# Sus scrofa NMD3 60S ribosomal export protein NMD3

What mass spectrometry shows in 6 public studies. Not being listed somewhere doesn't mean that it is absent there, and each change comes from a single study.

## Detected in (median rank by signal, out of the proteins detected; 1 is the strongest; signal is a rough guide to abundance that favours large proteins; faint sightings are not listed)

- pancreas | #1700 of 6500 (2 studies, 1400 to 1900)
- caudate nucleus | #3300 of 5100 (1 study)
- anterior pituitary cells | #4000 of 6400 (1 study)
- pancreatic ductal organoids | #5000 of 8300 (1 study)

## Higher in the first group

- longissimus dorsi muscle of large-body Lijiang pigs | 6 months vs 0 months old, large-body Lijiang pigs | 4.9× (n=3)
- longissimus dorsi muscle of small-body Lijiang pigs | 6 months vs 0 months old, small-body Lijiang pigs | 1.6× (n=3)